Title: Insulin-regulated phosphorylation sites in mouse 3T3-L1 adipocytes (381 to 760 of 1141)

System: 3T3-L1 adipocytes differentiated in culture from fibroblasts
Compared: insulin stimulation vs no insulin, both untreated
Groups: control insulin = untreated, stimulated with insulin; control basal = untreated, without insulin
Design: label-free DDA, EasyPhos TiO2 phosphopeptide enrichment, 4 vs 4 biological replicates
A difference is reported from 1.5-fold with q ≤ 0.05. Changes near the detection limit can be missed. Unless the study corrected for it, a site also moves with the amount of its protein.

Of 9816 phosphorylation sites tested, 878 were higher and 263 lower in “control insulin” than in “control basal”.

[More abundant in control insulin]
Gene	Residue	Accession	Factor	Consistent replicates
Gbf1	S1790	Q6DFZ1	6.3×	4/4
Smcr8	S416	Q3UMB5	6.3×	4/4
Pdcd11	S1468	Q6NS46	6.2×	4/4
Tns1	S1054	E9Q0S6	6.2×	4/4
Ndrg3	S331	Q9QYF9	6.2×	4/4
Phf3	S658	B2RQG2	6.2×	4/4
Kat7	S52	Q5SVQ0	6.2×	4/4
Rrn3	S42	B2RS91	6.1×	4/4
Irs2	S385	P81122	6.1×	4/4
Ric1	T991	Q69ZJ7	6.1×	4/4
Senp7	S13	Q8BUH8	6.1×	4/4
Mapk6	S683 and/or S687	Q61532	6.1×	4/4
Thoc5	T328	Q8BKT7	6.1×	4/4
Irf3	S171	P70671	6×	4/4
Cep170	S1150	Q6A065	6×	4/4
Irs2	T524	P81122	6×	4/4
Dync1li1	T513	Q8R1Q8	6×	4/4
Mrtfa	S840	Q8K4J6	5.9×	3/3
Fchsd2	S681	Q3USJ8	5.9×	4/4
Med24	S860	Q99K74	5.9×	4/4
Zc3h11a	S743	Q6NZF1	5.8×	3/3
8030462N17Rik	S145	Q0VAW6	5.8×	4/4
Maf1	S75	Q9D0U6	5.8×	4/4
Frs2	S327	Q8C180	5.8×	3/3
Ndrg1	T328	Q62433	5.8×	4/4
Zbtb21	S450	G3X9A3	5.8×	4/4
Tanc2	S1446	A2A690	5.7×	4/4
Acly	S455	Q91V92	5.7×	4/4
Irs2	S1266	P81122	5.7×	4/4
Glyr1	S130	Q922P9	5.7×	4/4
Pfkfb2	S486	P70265	5.7×	4/4
Mtx3	S311	D3YTP3	5.7×	3/3
Chmp5	S98	Q9D7S9	5.7×	4/4
Nup153	S339	E9Q3G8	5.6×	4/4
Tanc2	S1449	A2A690	5.6×	3/3
Ppp1r12c	S411	Q3UMT1	5.5×	4/4
Ric1	T995	Q69ZJ7	5.5×	2/2
Cnbp	S49	P53996	5.5×	4/4
Nek9	S834	Q8K1R7	5.5×	4/4
Ulk1	S622	O70405	5.5×	4/4
Mid1ip1	S71	Q9CQ20	5.5×	4/4
Zc3h11a	S740	Q6NZF1	5.5×	4/4
Irs1	S325	P35569	5.5×	4/4
Sympk	S494	Q80X82	5.3×	4/4
Cobll1	S770	Q3UMF0	5.2×	4/4
Tbc1d15	S662	Q9CXF4	5.2×	4/4
Mtor	T2474	Q9JLN9	5.2×	4/4
Kif21a	S855	Q9QXL2	5.2×	4/4
Pnn	S698	O35691	5.2×	4/4
Tnks1bp1	S1022	P58871	5.2×	4/4
Lmnb2	T421	P21619	5.2×	4/4
Phf6	S138	Q9D4J7	5.2×	4/4
Nfix	S265	P70257	5.1×	4/4
Nolc1	S689	E9Q5C9	5.1×	4/4
Pnn	S700	O35691	5.1×	4/4
Bcl9l	S912	Q67FY2	5.1×	4/4
Tbc1d4	S595	Q8BYJ6	5×	4/4
Lpin1	S923	Q91ZP3	5×	4/4
Tra2a	S237	Q6PFR5	5×	4/4
Tpd52l2	S12	Q9CYZ2	5×	4/4
Cast	S303	P51125	5×	4/4
Ndrg2	T348	Q9QYG0	5×	4/4
Pdap1	S178	Q3UHX2	4.9×	4/4
Stk11ip	S444	Q3TAA7	4.9×	4/4
Bicd2	S331	Q921C5	4.9×	2/2
Trim33	S1134	Q99PP7	4.9×	4/4
Ahnak	S4890	E9Q616	4.9×	4/4
Prkaa1	S496	Q5EG47	4.8×	4/4
Nup50	S234	Q9JIH2	4.8×	4/4
Cbx5	S93	Q61686	4.8×	4/4
Huwe1	S3922	Q7TMY8	4.8×	4/4
Ric1	S1016	Q69ZJ7	4.8×	4/4
Rhbdf2	S295	Q80WQ6	4.8×	4/4
Nop56	T546	Q9D6Z1	4.8×	3/3
Tsc2	S981	Q61037	4.7×	4/4
Ehbp1l1	S1460	Q99MS7	4.7×	4/4
Sipa1	S72	P46062	4.7×	3/3
Rps6ka3	S369	P18654	4.7×	4/4
Zbtb21	S439	G3X9A3	4.6×	4/4
Ubap2l	S436	Q80X50	4.6×	4/4
Shc1	S139	P98083	4.6×	4/4
Larp1	T765	Q6ZQ58	4.6×	4/4
Tbc1d4	S576	Q8BYJ6	4.6×	4/4
Ttc39b	S27	Q8BYY4	4.6×	3/3
Krcc1	S180	Q99JT5	4.6×	3/3
Epb41l1	S541	Q9Z2H5	4.6×	4/4
Ranbp3	S58	Q9CT10	4.5×	4/4
Fchsd2	S669	Q3USJ8	4.5×	4/4
Mpdz	S1271	Q8VBX6	4.5×	4/4
Bbx	S159	Q8VBW5	4.5×	3/3
Eif4ebp1	T36	Q60876	4.5×	4/4
Fam13a	S322	Q8BGI4	4.4×	4/4
Plpp6	S24	Q9D4F2	4.4×	3/3
Dync1i2	S81	O88487	4.3×	4/4
Map3k3	S166	Q61084	4.3×	4/4
Rai14	S293	Q9EP71	4.3×	3/3
Ap3d1	S755	O54774	4.3×	4/4
Gorasp2	T222	Q99JX3	4.3×	4/4
Pdap1	S176	Q3UHX2	4.3×	4/4
Matr3	S188	Q8K310	4.2×	4/4
Fam8a1	S27	Q3URQ4	4.2×	4/4
Trio	S2458 and/or S2462	Q0KL02	4.2×	3/3
Fam8a1	S45	Q3URQ4	4.2×	4/4
Prkag2	S117	Q91WG5	4.2×	4/4
Tut7	S132	Q5BLK4	4.2×	4/4
Scrib	S821	Q80U72	4.1×	4/4
Ndrg3	S334	Q9QYF9	4.1×	4/4
Pex14	S232	Q9R0A0	4.1×	4/4
Phf2	S1057	Q9WTU0	4.1×	4/4
Mdm2	S163	P23804	4.1×	4/4
Bcas3	S869	Q8CCN5	4.1×	4/4
Tmcc3	S235	Q8R310	4.1×	4/4
Ap3d1	S825	O54774	4.1×	4/4
Rsrc2	S45	A2RTL5	4.1×	4/4
Zmynd8	S400	A2A482	4.1×	4/4
Ap4e1	S851	Q80V94	4.1×	4/4
Tjp2	S140	Q9Z0U1	4.1×	4/4
Vim	S39	P20152	4×	4/4
Irs1	S526	P35569	4×	4/4
Morc3	S563	F7BJB9	4×	4/4
Irs1	T448	P35569	4×	4/4
Cep170	S463	Q6A065	4×	3/3
Mtor	S2454	Q9JLN9	4×	4/4
Pde3b	S273	Q61409	4×	4/4
Plec	S4413	Q9QXS1	4×	4/4
Raph1	S1169	F2Z3U3	4×	3/3
Irs1	Y608	P35569	3.9×	4/4
Atg2b	S1741	Q80XK6	3.9×	4/4
Pdlim1	S144	O70400	3.9×	3/3
Vamp3	S48	P63024	3.9×	4/4
Gab2	S211	Q9Z1S8	3.9×	4/4
Mfsd8	S18	Q8BH31	3.9×	4/4
Bod1l	S632	E9Q6J5	3.9×	4/4
Mrtfa	S41	Q8K4J6	3.9×	3/3
Irs1	S265	P35569	3.9×	3/3
Mitf	S414	Q08874	3.9×	3/3
Tex2	S265	Q6ZPJ0	3.9×	4/4
Pi4k2a	S51	Q2TBE6	3.8×	4/4
Pde4d	S110	Q01063	3.8×	4/4
Ahnak	S178	E9Q616	3.8×	4/4
Maged1	S166	Q9QYH6	3.8×	4/4
Sos1	S1120	Q62245	3.8×	4/4
Zfp36l1	S92	P23950	3.8×	4/4
Akt1s1	S184	Q9D1F4	3.7×	4/4
Mtmr6	S585	Q8VE11	3.7×	4/4
Ndrg3	T329	Q9QYF9	3.7×	4/4
Palld	S901	Q9ET54	3.7×	4/4
Trip11	S1961	E9Q512	3.7×	4/4
Trappc12	S338	Q8K2L8	3.7×	4/4
Wdr59	S603	Q8C0M0	3.7×	4/4
Dennd1b	S633	Q3U1T9	3.7×	4/4
Irs1	T525	P35569	3.7×	2/2
Aup1	S290	P70295	3.7×	4/4
Map2k1	S222	P31938	3.7×	4/4
Sbf1	S1140	Q6ZPE2	3.6×	3/3
Rps6ka3	S17	P18654	3.6×	2/2
Srrm2	S1058	Q8BTI8	3.6×	4/4
Prag1	S131	Q571I4	3.6×	4/4
Cmtm4	S194	Q8CJ61	3.6×	4/4
Tjp2	S147	Q9Z0U1	3.6×	4/4
Bbx	S242	Q8VBW5	3.6×	4/4
Sos1	S1123	Q62245	3.6×	4/4
Tns2	S1003	Q8CGB6	3.6×	4/4
Ei24	S330	Q61070	3.5×	4/4
Tsc2	S939	Q61037	3.5×	4/4
Mideas	T647 and/or S653	E9Q2I4	3.5×	3/3
Sox5	S439	P35710	3.5×	4/4
Ehd2	S484	Q8BH64	3.5×	4/4
Pbrm1	S39	Q8BSQ9	3.5×	4/4
Srrm2	S2224	Q8BTI8	3.5×	4/4
Tns2	S1000	Q8CGB6	3.5×	4/4
Ei24	S326	Q61070	3.5×	4/4
Bcl9l	S951	Q67FY2	3.5×	4/4
Ppp1r12a	S507	Q9DBR7	3.5×	4/4
Mavs	S186	Q8VCF0	3.4×	4/4
Trip12	S1020	G5E870	3.4×	2/2
Dync1li1	S516	Q8R1Q8	3.4×	4/4
Gatad2b	S339	Q8VHR5	3.4×	4/4
Asap1	S858	Q9QWY8	3.4×	4/4
Bcl9l	S972	Q67FY2	3.4×	4/4
Mtor	S2478	Q9JLN9	3.4×	4/4
Map1a	T2182	Q9QYR6	3.4×	4/4
Sorbs1	S96	Q62417	3.4×	4/4
Arhgap5	S968	P97393	3.4×	4/4
Phldb1	S976	Q6PDH0	3.4×	4/4
Stat3	S727	P42227	3.4×	4/4
Emg1	S16	O35130	3.3×	3/3
Crtc3	S391 and/or S396	Q91X84	3.3×	2/2
Znrf2	S18	Q71FD5	3.3×	3/3
Pxn	S83	Q8VI36	3.3×	4/4
Irs2	S388	P81122	3.3×	4/4
Zfyve16	S884	Q80U44	3.3×	4/4
Eml3	S199	Q8VC03	3.3×	4/4
Nfatc3	S344	P97305	3.3×	4/4
Fgd1	S714	P52734	3.3×	3/3
Nup188	S1727	Q6ZQH8	3.2×	4/4
Bnip3l	S165	Q9Z2F7	3.2×	4/4
Prkag2	S196	Q91WG5	3.2×	4/4

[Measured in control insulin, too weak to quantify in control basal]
Gene name	Site	Accession	Replicates detected
Smg6	S423	P61406	4/4
Ei24	S47	Q61070	4/4
Pde3b	S507	Q61409	4/4
Pank1	S11	Q8K4K6	4/4
Scrib	S1284	Q80U72	4/4
Nelfe	S131	P19426	4/4
Tbc1d9b	T1099	Q5SVR0	4/4
Cav1	Y6	P49817	4/4
Smarcad1	S79	Q04692	4/4
Map3k1	S518	P53349	4/4
Tbc1d4	S573	Q8BYJ6	4/4
Pbrm1	S948	Q8BSQ9	4/4
Ppp1r13l	S187	Q5I1X5	4/4
Slmap	S148	Q3URD3	4/4
Sin3a	S431	Q60520	4/4
Xrn2	S487	Q9DBR1	4/4
Nfia	S288	Q02780	4/4
Rab3d	S10	P35276	4/4
Plin3	S245	Q9DBG5	4/4
Rad18	S99 and/or S103	Q9QXK2	4/4
Apc	S2726	Q61315	4/4
Itsn1	S318	Q9Z0R4	4/4
Crtc2	T502	Q3U182	4/4
Crtc2	S490	Q3U182	4/4
Ulk2	S600	Q9QY01	4/4
Ahnak	S2985	E9Q616	4/4
Dync2li1	S22	Q8K0T2	4/4
Dctn4	S203	Q8CBY8	4/4
Mical3	S1216	Q8CJ19	4/4
Cherp	S913	Q8CGZ0	4/4
Sik3	S884	Q6P4S6	4/4
Bltp1	S3653	A2AAE1	4/4
Myo5a	S1650	Q99104	4/4
Dido1	S1199	Q8C9B9	4/4
Champ1	S405	Q8K327	4/4
Gja1	S255	P23242	4/4
Map7d1	S454	A2AJI0	4/4
Arhgef12	S190	Q8R4H2	4/4
Arhgap5	S765	P97393	4/4
Phf3	S1882	B2RQG2	4/4
Rab3ip	S149	Q68EF0	4/4
Znf106	S470	O88466	4/4
Errfi1	S460	Q99JZ7	4/4
Pkn2	S305	Q8BWW9	4/4
Rps6ka5	S375	Q8C050	4/4

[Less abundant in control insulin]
Symbol	Site	Protein id	Factor	Consistent replicates
Sh3pxd2a	S596	O89032	2.1×	3/3
Cdc42ep1	S210	Q91W92	2.1×	4/4
Lipe	S512	P54310	2.1×	4/4
Eif4g1	S1211	Q6NZJ6	2.1×	4/4
Hmga2	S104	P52927	2.1×	4/4
Apbb2	T34	Q9DBR4	2.1×	4/4
Srrm1	S412	Q52KI8	2.1×	4/4
Kank2	T178	Q8BX02	2.1×	3/3
Hmga2	S100	P52927	2.1×	4/4
Map9	S414	Q3TRR0	2×	4/4
Ahnak	S5303	E9Q616	2×	3/3
Ube2j1	S266	Q9JJZ4	2×	4/4
Trpm7	S1849	Q923J1	2×	4/4
Agfg1	T177	Q8K2K6	2×	4/4
Cobll1	T328	Q3UMF0	2×	4/4
Mast3	S1229	Q3U214	2×	4/4
Slc9a1	S603	Q61165	2×	4/4
Zzef1	S1538	Q5SSH7	2×	4/4
Vim	S430	P20152	2×	4/4
Lmna	S403	P48678	2×	4/4
Scarf2	S638	P59222	2×	4/4
Pds5b	S1182	Q4VA53	2×	3/3
Atg16l1	S269	Q8C0J2	2×	4/4
Ahnak	S2948	E9Q616	2×	4/4
Abcc4	T642	E9Q236	2×	4/4
Phka2	S1015	Q8BWJ3	2×	4/4
Kif13b	S1794 and/or S1795	E9Q4K7	2×	4/4
Plin1	S130	Q8CGN5	1.9×	4/4
Gem	S288	P55041	1.9×	4/4
Arap1	S1437	Q4LDD4	1.9×	3/3
Chmp4b	S184	Q9D8B3	1.9×	4/4
Clasp1	S778	Q80TV8	1.9×	3/3
Nav3	S1189	Q80TN7	1.9×	3/3
Slc12a4	S967	Q9JIS8	1.9×	3/3
Dock7	S439	Q8R1A4	1.9×	4/4
Map1a	S2230	Q9QYR6	1.9×	4/4
Plec	S4620	Q9QXS1	1.9×	4/4
Map3k20	S649	Q9ESL4	1.9×	4/4
Rrbp1	S818	Q99PL5	1.9×	4/4
Myo18a	S160	Q9JMH9	1.9×	3/3
Pdlim2	S134	Q8R1G6	1.9×	4/4
Arhgef7	S776	Q9ES28	1.9×	3/3
Irf2bp2	S440	E9Q1P8	1.9×	4/4
Gys1	S672	Q9Z1E4	1.9×	4/4
Foxk1	S458	P42128	1.9×	4/4
Fnbp1	S299	Q80TY0	1.9×	3/3
Esyt2	S663	Q3TZZ7	1.9×	4/4
Stim2	S661	P83093	1.9×	2/2
Atg9a	S14	Q68FE2	1.8×	4/4
Ddhd2	S447	Q80Y98	1.8×	4/4
Camkk2	S99	Q8C078	1.8×	3/3
Synpo	S134	Q8CC35	1.8×	4/4
Svil	S510	Q8K4L3	1.8×	3/3
Ahnak	T5590	E9Q616	1.8×	4/4
Sqstm1	S363	Q64337	1.8×	4/4
Pi4ka	S1439	E9Q3L2	1.8×	4/4
Scarf2	S640	P59222	1.8×	4/4
Macf1	S200	Q69ZZ9	1.8×	3/3
Lpar1	S347	P61793	1.8×	4/4
Herc1	S2718	E9PZP8	1.8×	4/4
Plin1	S492	Q8CGN5	1.8×	4/4
Znf532	S293 and/or S297	Q6NXK2	1.8×	4/4
Svil	S857	Q8K4L3	1.8×	4/4
Bcl9l	S984	Q67FY2	1.8×	2/2
Marcksl1	T85	P28667	1.8×	4/4
Cep170b	S1122	Q80U49	1.8×	4/4
Ahnak	S2566	E9Q616	1.8×	4/4
Fam171a1	S460	A2ATK9	1.8×	3/3
Myo18a	S74	Q9JMH9	1.8×	4/4
Cdc42ep1	S207	Q91W92	1.8×	4/4
Dclk1	S355	Q9JLM8	1.8×	4/4
Sos1	S1078	Q62245	1.8×	4/4
Sec22b	S137	O08547	1.8×	4/4
Cdk18	S66	Q04899	1.8×	4/4
Ahnak	S5393	E9Q616	1.8×	4/4
Irs1	S761	P35569	1.7×	4/4
Foxk1	S199	P42128	1.7×	4/4
Map3k7	S412	Q62073	1.7×	4/4
Ubap2l	S625	Q80X50	1.7×	4/4
Dclk1	S36	Q9JLM8	1.7×	3/3
Ctnnd1	T906	P30999	1.7×	3/3
Dclk1	S352	Q9JLM8	1.7×	4/4
Ctnnb1	S675	Q02248	1.7×	3/3
Esyt2	S662	Q3TZZ7	1.7×	4/4
Foxk2	S419	Q3UCQ1	1.7×	4/4
Abcc4	T646	E9Q236	1.7×	4/4
Mast4	S1368	Q811L6	1.7×	4/4
Fabp4	T30	P04117	1.7×	2/2
Ehbp1	S1038	Q69ZW3	1.7×	4/4
Dclk1	S330	Q9JLM8	1.7×	4/4
E2f6	S12	O54917	1.7×	4/4
Tgfb1i1	S194	Q62219	1.7×	4/4
Ahnak	S4648	E9Q616	1.7×	4/4
Mast4	S1395	Q811L6	1.7×	3/3
Parva	S8	Q9EPC1	1.7×	3/3
Trak1	S534	Q6PD31	1.7×	4/4
Trak1	T536	Q6PD31	1.7×	4/4
Cd44	S742	P15379	1.7×	4/4
Tbc1d5	S546	Q80XQ2	1.7×	4/4
Macf1	S3085	B1ARU4	1.7×	4/4
Prrc2a	S454	Q7TSC1	1.7×	4/4
Prrx1	S21	P63013	1.7×	4/4
Slc4a7	S960	Q8BTY2	1.7×	4/4
Cdh11	S788	P55288	1.7×	4/4
Tns1	S1062	E9Q0S6	1.6×	4/4
Lrrfip1	S88	Q3UZ39	1.6×	4/4
Parva	S4	Q9EPC1	1.6×	4/4
Svil	S960	Q8K4L3	1.6×	4/4
Ahnak	S1321	E9Q616	1.6×	4/4
Tbc1d12	S205	Q6A039	1.6×	4/4
Asap3	S786	Q5U464	1.6×	4/4
Tpm1	S87	P58771	1.6×	3/3
Cdc42ep1	S121	Q91W92	1.6×	4/4
Cops7a	S232	Q9CZ04	1.6×	3/3
Plekho2	S395	Q8K124	1.6×	4/4
Gripap1	S653	Q8VD04	1.6×	4/4
Ppp1r12c	S431	Q3UMT1	1.6×	3/3
Elmo1	S344	Q8BPU7	1.6×	3/3
Akap12	S489	Q9WTQ5	1.6×	4/4
Tle2	S253	Q9WVB2	1.6×	4/4
Cdc42bpa	S1697	Q3UU96	1.6×	4/4
Srrm2	S1355	Q8BTI8	1.6×	4/4
Psmd4	T250	O35226	1.6×	4/4
Lmna	S212	P48678	1.6×	4/4
Mob1a	T35	Q921Y0	1.6×	4/4
Cby1	S20	Q9D1C2	1.6×	4/4
Snx18	S193	Q91ZR2	1.6×	4/4
Cald1	S135	Q8VCQ8	1.6×	4/4
Adgra2	S973	Q91ZV8	1.6×	4/4
Srrm2	S1209	Q8BTI8	1.6×	4/4
Ncam1	S1005	P13595	1.5×	4/4
Ppfibp1	S500	Q8C8U0	1.5×	4/4
Bcl9l	T129	Q67FY2	1.5×	4/4
Eepd1	S173	Q3TGW2	1.5×	4/4
Mia3	T1726	Q8BI84	1.5×	4/4
Cdc42ep4	S116	Q9JM96	1.5×	4/4
Mark3	S469	Q03141	1.5×	3/3